Title: Sus scrofa heat shock protein 75 kDa, mitochondrial (NP_001230874.1)

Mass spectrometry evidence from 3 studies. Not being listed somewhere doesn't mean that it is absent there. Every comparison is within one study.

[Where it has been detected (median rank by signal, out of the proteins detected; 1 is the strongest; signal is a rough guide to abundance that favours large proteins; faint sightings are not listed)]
heart: #430 of 1700 (1 study)
skeletal muscle: #610 of 1400 (1 study)
muscle satellite cells: #960 of 2700 (1 study)
skeletal muscle (upper arm): #760 of 1600 (1 study)
skeletal muscle (thigh): #840 of 1700 (1 study)